AU041133 (Expressed sequence AU041133) in Mus musculus [A0A0J9YVH3]

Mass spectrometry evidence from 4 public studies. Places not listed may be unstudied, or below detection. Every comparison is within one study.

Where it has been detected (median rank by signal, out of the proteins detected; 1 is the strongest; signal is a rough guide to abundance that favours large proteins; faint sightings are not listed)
  embryonic stem cells [rank 3600 of 5300 (1 study)]

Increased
  CD3/CD28 activation for 48 h vs non-stimulated, empty vector [primary CD4+ T cells from mice transduced with an empty vector]: quantified only in Control 48 h (n=4)

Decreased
  4 weeks vs 1 week of age [brain of C57BL/6J mice]: 1.7-fold (n=9)

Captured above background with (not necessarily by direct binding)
  CBX1 reader-BASU pull-down vs nuclear BASU alone [streptavidin pull-downs of nuclear lysates from mouse embryonic stem cells expressing BASU-tagged constructs]: 2.8-fold (n=4)
  TAF3 reader-BASU pull-down vs nuclear BASU alone [streptavidin pull-downs of nuclear lysates from mouse embryonic stem cells expressing BASU-tagged constructs]: 2.2-fold (n=4)